LZTFL1 – Leucine zipper transcription factor-like protein 1 in Gallus gallus

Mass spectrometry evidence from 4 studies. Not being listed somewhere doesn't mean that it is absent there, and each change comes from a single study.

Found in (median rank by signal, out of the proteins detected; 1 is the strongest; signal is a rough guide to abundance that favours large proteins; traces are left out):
embryonic fibroblasts	no. 780 of 2300 (1 study)
midbrain	no. 1500 of 5800 (1 study)
brain	no. 2200 of 6300 (1 study)
chondrogenic micromass culture	no. 3300 of 5900 (1 study)

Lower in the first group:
day 6 vs day 1 of chondrogenic culture, in chondrogenic micromass cultures from chicken embryonic limb bud chondroprogenitor cells: 1.6-fold (n=3)